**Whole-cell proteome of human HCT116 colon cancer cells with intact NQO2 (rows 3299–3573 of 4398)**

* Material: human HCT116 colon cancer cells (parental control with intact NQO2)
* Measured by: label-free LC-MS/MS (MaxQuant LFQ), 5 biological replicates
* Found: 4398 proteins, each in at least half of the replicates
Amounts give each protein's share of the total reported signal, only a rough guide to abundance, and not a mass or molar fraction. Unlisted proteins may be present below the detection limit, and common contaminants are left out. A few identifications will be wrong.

* HELZ2, 3'-5' exoribonuclease HELZ2 — 11 ppm
* SOWAHC, Ankyrin repeat domain-containing protein SOWAHC — 11 ppm
* USP16, Ubiquitin carboxyl-terminal hydrolase 16 — 11 ppm
* GPATCH4, G patch domain-containing protein 4 — 11 ppm
* TUBGCP2, Gamma-tubulin complex component 2 — 11 ppm
* SNX12, Sorting nexin-12 — 11 ppm
* TOX4, TOX high mobility group box family member 4 — 11 ppm
* WDR81, WD repeat-containing protein 81 — 11 ppm
* OSBPL10, Oxysterol-binding protein-related protein 10 — 11 ppm
* ARL6IP5, PRA1 family protein 3 — 11 ppm
* TUBAL3, Tubulin alpha chain-like 3 — 11 ppm
* INCENP, Inner centromere protein — 11 ppm
* NUDT15, Nucleotide triphosphate diphosphatase NUDT15 — 11 ppm
* SHPK, Sedoheptulokinase — 11 ppm
* ATP2C1, Calcium-transporting ATPase type 2C member 1 — 11 ppm
* EIF2B1, Translation initiation factor eIF2B subunit alpha — 11 ppm
* EIPR1, EARP and GARP complex-interacting protein 1 — 10 ppm
* TMEM165, Putative divalent cation/proton antiporter TMEM165 — 10 ppm
* LANCL2, LanC-like protein 2 — 10 ppm
* THOC1, THO complex subunit 1 — 10 ppm
* KNSTRN, Small kinetochore-associated protein — 10 ppm
* TRIM56, E3 ubiquitin-protein ligase TRIM56 — 10 ppm
* ERCC2, General transcription and DNA repair factor IIH helicase subunit XPD — 10 ppm
* GIT2, ARF GTPase-activating protein GIT2 — 10 ppm
* MRPS15, Small ribosomal subunit protein uS15m — 10 ppm
* TMEM30A, Cell cycle control protein 50A — 10 ppm
* MAPRE2, Microtubule-associated protein RP/EB family member 2 — 10 ppm
* SDF2, Stromal cell-derived factor 2 — 10 ppm
* MORF4L1, Mortality factor 4-like protein 1 — 10 ppm
* PCCA, Propionyl-CoA carboxylase alpha chain, mitochondrial — 10 ppm
* PDCD4, Programmed cell death protein 4 — 10 ppm
* SULT1A4/SULT1A3, Sulfotransferase 1A4 — 10 ppm
* SIAE, Sialate O-acetylesterase — 10 ppm
* EIF4ENIF1, Eukaryotic translation initiation factor 4E transporter — 10 ppm
* PON2, Serum paraoxonase/arylesterase 2 — 10 ppm
* FTSJ1, tRNA (cytidine(32)/guanosine(34)-2'-O)-methyltransferase — 10 ppm
* RASAL2, Ras GTPase-activating protein nGAP — 10 ppm
* FAM107B, Protein FAM107B — 10 ppm
* FKBP15, FK506-binding protein 15 — 10 ppm
* PPIE, Peptidyl-prolyl cis-trans isomerase E — 10 ppm
* PLA2G4A, Cytosolic phospholipase A2 — 10 ppm
* CDKN2AIPNL, CDKN2AIP N-terminal-like protein — 10 ppm
* CAMSAP2, Calmodulin-regulated spectrin-associated protein 2 — 10 ppm
* SACS, Sacsin — 10 ppm
* PCLAF, PCNA-associated factor — 10 ppm
* ADD3, Gamma-adducin — 10 ppm
* BRD7, Bromodomain-containing protein 7 — 10 ppm
* ECSIT, Evolutionarily conserved signaling intermediate in Toll pathway, mitochondrial — 10 ppm
* ZC3HAV1L, Zinc finger CCCH-type antiviral protein 1-like — 10 ppm
* ABHD11, sn-1-specific diacylglycerol lipase ABHD11 — 10 ppm
* IKBKG, NF-kappa-B essential modulator — 10 ppm
* IRGQ, Immunity-related GTPase family Q protein — 10 ppm
* DIAPH2, Protein diaphanous homolog 2 — 10 ppm
* FMR1, Fragile X messenger ribonucleoprotein 1 — 10 ppm
* DNAJC10, DnaJ homolog subfamily C member 10 — 10 ppm
* RAB3A, Ras-related protein Rab-3A — 10 ppm
* SIRT1, NAD-dependent protein deacetylase sirtuin-1 — 10 ppm
* EML3, Echinoderm microtubule-associated protein-like 3 — 10 ppm
* POLD2, DNA polymerase delta subunit 2 — 10 ppm
* RPS19BP1, Active regulator of SIRT1 — 10 ppm
* VANGL1, Vang-like protein 1 — 10 ppm
* SNRNP27, U4/U6.U5 small nuclear ribonucleoprotein 27 kDa protein — 10 ppm
* WDR55, WD repeat-containing protein 55 — 10 ppm
* MECP2, Methyl-CpG-binding protein 2 — 10 ppm
* EEFSEC, Selenocysteine-specific elongation factor — 10 ppm
* ACSF2, Medium-chain acyl-CoA ligase ACSF2, mitochondrial — 10 ppm
* NRF1, Nuclear respiratory factor 1 — 10 ppm
* CA13, Carbonic anhydrase 13 — 10 ppm
* HMGN5, High mobility group nucleosome-binding domain-containing protein 5 — 10 ppm
* APOBEC3C, DNA dC->dU-editing enzyme APOBEC-3C — 10 ppm
* TUBGCP4, Gamma-tubulin complex component 4 — 9.9 ppm
* TFB2M, Dimethyladenosine transferase 2, mitochondrial — 9.9 ppm
* SCAMP2, Secretory carrier-associated membrane protein 2 — 9.9 ppm
* KAT8, Histone acetyltransferase KAT8 — 9.9 ppm
* BAZ1A, Bromodomain adjacent to zinc finger domain protein 1A — 9.9 ppm
* SPTBN2, Spectrin beta chain, non-erythrocytic 2 — 9.9 ppm
* EXOC8, Exocyst complex component 8 — 9.9 ppm
* DHX57, Putative ATP-dependent RNA helicase DHX57 — 9.9 ppm
* RBM5, RNA-binding protein 5 — 9.9 ppm
* GOSR2, Golgi SNAP receptor complex member 2 — 9.9 ppm
* INTS11, Integrator complex subunit 11 — 9.9 ppm
* MED19, Mediator of RNA polymerase II transcription subunit 19 — 9.9 ppm
* DCAF6, DDB1- and CUL4-associated factor 6 — 9.8 ppm
* WDR45B, WD repeat domain phosphoinositide-interacting protein 3 — 9.8 ppm
* PHAX, Phosphorylated adapter RNA export protein — 9.8 ppm
* PDF, Peptide deformylase, mitochondrial — 9.8 ppm
* GSK3A, Glycogen synthase kinase-3 alpha — 9.8 ppm
* PAAF1, Proteasomal ATPase-associated factor 1 — 9.8 ppm
* ACTR10, Actin-related protein 10 — 9.8 ppm
* PUM2, Pumilio homolog 2 — 9.8 ppm
* MED23, Mediator of RNA polymerase II transcription subunit 23 — 9.8 ppm
* SBNO1, Protein strawberry notch homolog 1 — 9.8 ppm
* CBX4, E3 SUMO-protein ligase CBX4 — 9.8 ppm
* MTUS1, Microtubule-associated tumor suppressor 1 — 9.8 ppm
* KLHDC4, Kelch domain-containing protein 4 — 9.8 ppm
* SMYD3, Histone-lysine N-methyltransferase SMYD3 — 9.7 ppm
* ZNF512, Zinc finger protein 512 — 9.7 ppm
* PRPF38B, Pre-mRNA-splicing factor 38B — 9.7 ppm
* CD46, Membrane cofactor protein — 9.7 ppm
* YRDC, Threonylcarbamoyl-AMP synthase — 9.7 ppm
* MGST1, Microsomal glutathione S-transferase 1 — 9.6 ppm
* NAF1, H/ACA ribonucleoprotein complex non-core subunit NAF1 — 9.6 ppm
* KIFAP3, Kinesin-associated protein 3 — 9.6 ppm
* PIGS, GPI-anchor transamidase component PIGS — 9.6 ppm
* ANK3, Ankyrin-3 — 9.6 ppm
* EXOSC5, Exosome complex component RRP46 — 9.6 ppm
* SELENOI, Ethanolaminephosphotransferase 1 — 9.6 ppm
* TMEM209, Transmembrane protein 209 — 9.6 ppm
* ATP2B4, Plasma membrane calcium-transporting ATPase 4 — 9.5 ppm
* METTL13, eEF1A lysine and N-terminal methyltransferase — 9.5 ppm
* ASF1B, Histone chaperone ASF1B — 9.5 ppm
* AMFR, E3 ubiquitin-protein ligase AMFR — 9.5 ppm
* VPS45, Vacuolar protein sorting-associated protein 45 — 9.5 ppm
* TTI1, TELO2-interacting protein 1 homolog — 9.5 ppm
* SDE2, Splicing regulator SDE2 — 9.5 ppm
* KDM2A, Lysine-specific demethylase 2A — 9.5 ppm
* HDAC6, Protein deacetylase HDAC6 — 9.4 ppm
* AFF4, AF4/FMR2 family member 4 — 9.4 ppm
* MAEA, E3 ubiquitin-protein transferase MAEA — 9.4 ppm
* IRF2BP2, Interferon regulatory factor 2-binding protein 2 — 9.4 ppm
* STAU2, Double-stranded RNA-binding protein Staufen homolog 2 — 9.4 ppm
* BOD1L1, Biorientation of chromosomes in cell division protein 1-like 1 — 9.4 ppm
* RIC8A, Chaperone Ric-8A — 9.4 ppm
* TMUB1, Transmembrane and ubiquitin-like domain-containing protein 1 — 9.4 ppm
* ABRAXAS2, BRISC complex subunit Abraxas 2 — 9.4 ppm
* LAMB1, Laminin subunit beta-1 — 9.4 ppm
* NSMCE1, Non-structural maintenance of chromosomes element 1 homolog — 9.4 ppm
* TCF7L2, Transcription factor 7-like 2 — 9.4 ppm
* EARS2, Nondiscriminating glutamyl-tRNA synthetase EARS2, mitochondrial — 9.4 ppm
* ZBTB11, Zinc finger and BTB domain-containing protein 11 — 9.4 ppm
* TRAFD1, TRAF-type zinc finger domain-containing protein 1 — 9.4 ppm
* DDX31, ATP-dependent DNA helicase DDX31 — 9.4 ppm
* CADM4, Cell adhesion molecule 4 — 9.4 ppm
* NFKBIB, NF-kappa-B inhibitor beta — 9.4 ppm
* STRIP1, Striatin-interacting protein 1 — 9.4 ppm
* CASK, Peripheral plasma membrane protein CASK — 9.4 ppm
* LGALSL, Galectin-related protein — 9.4 ppm
* SLX9, Ribosome biogenesis protein SLX9 homolog — 9.4 ppm
* PDLIM3, PDZ and LIM domain protein 3 — 9.4 ppm
* KYAT3, Kynurenine--oxoglutarate transaminase 3 — 9.3 ppm
* LENG8, Leukocyte receptor cluster member 8 — 9.3 ppm
* ZC3H13, Zinc finger CCCH domain-containing protein 13 — 9.3 ppm
* SRGAP1, SLIT-ROBO Rho GTPase-activating protein 1 — 9.3 ppm
* CUSTOS, Protein CUSTOS — 9.3 ppm
* PPCS, Phosphopantothenate--cysteine ligase — 9.2 ppm
* COG5, Conserved oligomeric Golgi complex subunit 5 — 9.2 ppm
* ASCC1, Activating signal cointegrator 1 complex subunit 1 — 9.2 ppm
* HABP4, Intracellular hyaluronan-binding protein 4 — 9.2 ppm
* PNKP, Bifunctional polynucleotide phosphatase/kinase — 9.2 ppm
* QRSL1, Glutamyl-tRNA(Gln) amidotransferase subunit A, mitochondrial — 9.2 ppm
* SMARCA1, SWI/SNF-related matrix-associated actin-dependent regulator of chromatin subfamily A member 1 — 9.2 ppm
* CLPB, Mitochondrial disaggregase — 9.2 ppm
* SIRT5, NAD-dependent protein deacylase sirtuin-5, mitochondrial — 9.2 ppm
* AGPAT1, 1-acyl-sn-glycerol-3-phosphate acyltransferase alpha — 9.2 ppm
* MAFK/MAFG/MAFF, Transcription factor MafK — 9.2 ppm
* MNAT1, CDK-activating kinase assembly factor MAT1 — 9.2 ppm
* KIAA1671, Uncharacterized protein KIAA1671 — 9.2 ppm
* ACTR5, Actin-related protein 5 — 9.2 ppm
* PANK4, 4'-phosphopantetheine phosphatase — 9.1 ppm
* CPPED1, Serine/threonine-protein phosphatase CPPED1 — 9.1 ppm
* RAVER2, Ribonucleoprotein PTB-binding 2 — 9.1 ppm
* TOLLIP, Toll-interacting protein — 9.1 ppm
* NEBL, Nebulette — 9 ppm
* DNAH11, Dynein axonemal heavy chain 11 — 9 ppm
* GALNT7, N-acetylgalactosaminyltransferase 7 — 9 ppm
* ANAPC5, Anaphase-promoting complex subunit 5 — 9 ppm
* LYPLAL1, Lysophospholipase-like protein 1 — 9 ppm
* HSD17B7, 3-keto-steroid reductase/17-beta-hydroxysteroid dehydrogenase 7 — 9 ppm
* WDR4, tRNA (guanine-N(7)-)-methyltransferase non-catalytic subunit WDR4 — 9 ppm
* OSBPL11, Oxysterol-binding protein-related protein 11 — 9 ppm
* CUX1, Protein CASP — 9 ppm
* NDUFA5, NADH dehydrogenase [ubiquinone] 1 alpha subcomplex subunit 5 — 9 ppm
* DPY19L1, Protein C-mannosyl-transferase DPY19L1 — 9 ppm
* TPMT, Thiopurine S-methyltransferase — 8.9 ppm
* MTR, Methionine synthase — 8.9 ppm
* TTC19, Tetratricopeptide repeat protein 19, mitochondrial — 8.9 ppm
* SLC7A1, High affinity cationic amino acid transporter 1 — 8.9 ppm
* NT5DC2, 5'-nucleotidase domain-containing protein 2 — 8.9 ppm
* CACUL1, CDK2-associated and cullin domain-containing protein 1 — 8.9 ppm
* SLC25A32, Solute carrier family 25 member 32 — 8.9 ppm
* CSPG4, Chondroitin sulfate proteoglycan 4 — 8.9 ppm
* OS9, Protein OS-9 — 8.9 ppm
* FBXO6, F-box only protein 6 — 8.9 ppm
* AIDA, Axin interactor, dorsalization-associated protein — 8.9 ppm
* CREB1, Cyclic AMP-responsive element-binding protein 1 — 8.9 ppm
* GRK2, Beta-adrenergic receptor kinase 1 — 8.9 ppm
* EXOSC1, Exosome complex component CSL4 — 8.9 ppm
* HIP1, Huntingtin-interacting protein 1 — 8.8 ppm
* SLC35B2, Adenosine 3'-phospho 5'-phosphosulfate transporter 1 — 8.8 ppm
* RUFY1, RUN and FYVE domain-containing protein 1 — 8.8 ppm
* CYB5R1, NADH-cytochrome b5 reductase 1 — 8.8 ppm
* HMG20B, SWI/SNF-related matrix-associated actin-dependent regulator of chromatin subfamily E member 1-related — 8.8 ppm
* TRAPPC3, Trafficking protein particle complex subunit 3 — 8.8 ppm
* RRP15, RRP15-like protein — 8.8 ppm
* STX4, Syntaxin-4 — 8.8 ppm
* ERCC3, General transcription and DNA repair factor IIH helicase/translocase subunit XPB — 8.8 ppm
* AKTIP, AKT-interacting protein — 8.8 ppm
* RBM24/RBM38, RNA-binding protein 24 — 8.7 ppm
* OSBPL9, Oxysterol-binding protein-related protein 9 — 8.7 ppm
* TOM1L1, TOM1-like protein 1 — 8.7 ppm
* ALDH5A1, Succinate-semialdehyde dehydrogenase, mitochondrial — 8.7 ppm
* KDF1, Keratinocyte differentiation factor 1 — 8.7 ppm
* DYNLT3, Dynein light chain Tctex-type 3 — 8.7 ppm
* TFB1M, Dimethyladenosine transferase 1, mitochondrial — 8.6 ppm
* THADA, tRNA (32-2'-O)-methyltransferase regulator THADA — 8.6 ppm
* PFDN1, Prefoldin subunit 1 — 8.6 ppm
* MTHFS, 5-formyltetrahydrofolate cyclo-ligase — 8.6 ppm
* COA4, Cytochrome c oxidase assembly factor 4 homolog, mitochondrial — 8.6 ppm
* DDX28, Probable ATP-dependent RNA helicase DDX28 — 8.6 ppm
* GPATCH8, G patch domain-containing protein 8 — 8.6 ppm
* NDUFAF4, NADH dehydrogenase [ubiquinone] 1 alpha subcomplex assembly factor 4 — 8.6 ppm
* HMMR, Hyaluronan mediated motility receptor — 8.6 ppm
* CRYBG1, Beta/gamma crystallin domain-containing protein 1 — 8.6 ppm
* CTDP1, RNA polymerase II subunit A C-terminal domain phosphatase — 8.6 ppm
* TSEN34, tRNA-splicing endonuclease subunit Sen34 — 8.5 ppm
* MRPS6, Small ribosomal subunit protein bS6m — 8.5 ppm
* GABARAPL2, Gamma-aminobutyric acid receptor-associated protein-like 2 — 8.5 ppm
* PIAS2/PIAS1, E3 SUMO-protein ligase PIAS2 — 8.5 ppm
* EHMT2, Histone-lysine N-methyltransferase EHMT2 — 8.5 ppm
* SLC35A1, CMP-sialic acid transporter — 8.5 ppm
* SWAP70, Switch-associated protein 70 — 8.5 ppm
* OVCA2, Esterase OVCA2 — 8.5 ppm
* SLC38A10, Solute carrier family 38 member 10 — 8.5 ppm
* PFKFB2, 6-phosphofructo-2-kinase/fructose-2,6-bisphosphatase 2 — 8.5 ppm
* MIPEP, Mitochondrial intermediate peptidase — 8.5 ppm
* METTL16, RNA N(6)-adenosine-methyltransferase METTL16 — 8.5 ppm
* CCNH, Cyclin-H — 8.5 ppm
* COX15, Heme A synthase COX15 — 8.5 ppm
* CUEDC1, CUE domain-containing protein 1 — 8.4 ppm
* TMEM87A, Transmembrane protein 87A — 8.4 ppm
* CANT1, Soluble calcium-activated nucleotidase 1 — 8.4 ppm
* USP13, Ubiquitin carboxyl-terminal hydrolase 13 — 8.4 ppm
* FBXO7, F-box only protein 7 — 8.4 ppm
* PPOX, Protoporphyrinogen oxidase — 8.3 ppm
* RMC1, Regulator of MON1-CCZ1 complex — 8.3 ppm
* HARS2, Histidine--tRNA ligase, mitochondrial — 8.3 ppm
* OXR1, Oxidation resistance protein 1 — 8.3 ppm
* MAP1B, Microtubule-associated protein 1B — 8.3 ppm
* MRPL16, Large ribosomal subunit protein uL16m — 8.3 ppm
* MFN2, Mitofusin-2 — 8.3 ppm
* ZFYVE16, Zinc finger FYVE domain-containing protein 16 — 8.3 ppm
* COPS7A, COP9 signalosome complex subunit 7a — 8.3 ppm
* MICU2, Calcium uptake protein 2, mitochondrial — 8.3 ppm
* COMMD1, COMM domain-containing protein 1 — 8.3 ppm
* GMPR, GMP reductase 1 — 8.3 ppm
* GNAQ, Guanine nucleotide-binding protein G(q) subunit alpha — 8.3 ppm
* SIPA1, Signal-induced proliferation-associated protein 1 — 8.3 ppm
* TIMELESS, Protein timeless homolog — 8.3 ppm
* TIMM9, Mitochondrial import inner membrane translocase subunit Tim9 — 8.3 ppm
* PARD3, Partitioning defective 3 homolog — 8.2 ppm
* TANK, TRAF family member-associated NF-kappa-B activator — 8.2 ppm
* SOX9, Transcription factor SOX-9 — 8.2 ppm
* NAA35, N-alpha-acetyltransferase 35, NatC auxiliary subunit — 8.2 ppm
* DAG1, Dystroglycan 1 — 8.2 ppm
* NOL8, Nucleolar protein 8 — 8.2 ppm
* DUSP3, Dual specificity protein phosphatase 3 — 8.2 ppm
* EMC8, ER membrane protein complex subunit 8 — 8.2 ppm
* DOHH, Deoxyhypusine hydroxylase — 8.1 ppm
* ANKS1A, Ankyrin repeat and SAM domain-containing protein 1A — 8.1 ppm
* DHX40, Probable ATP-dependent RNA helicase DHX40 — 8.1 ppm
* POLA2, DNA polymerase alpha subunit B — 8.1 ppm
* ARMCX3, Armadillo repeat-containing X-linked protein 3 — 8.1 ppm
* FAHD1, Oxaloacetate tautomerase FAHD1, mitochondrial — 8.1 ppm
* C6orf120, UPF0669 protein C6orf120 — 8.1 ppm
* STX17, Syntaxin-17 — 8.1 ppm
* USP8, Ubiquitin carboxyl-terminal hydrolase 8 — 8 ppm
* GINS4, DNA replication complex GINS protein SLD5 — 8 ppm
* NFATC2IP, NFATC2-interacting protein — 8 ppm
* CGGBP1, CGG triplet repeat-binding protein 1 — 8 ppm
* ABCB10, ATP-binding cassette sub-family B member 10, mitochondrial — 8 ppm
* CEPT1, Choline/ethanolaminephosphotransferase 1 — 8 ppm
* EXOC1, Exocyst complex component 1 — 8 ppm
* BUB1, Mitotic checkpoint serine/threonine-protein kinase BUB1 — 8 ppm
* KRAS, GTPase KRas — 8 ppm
* DNAJC1, DnaJ homolog subfamily C member 1 — 7.9 ppm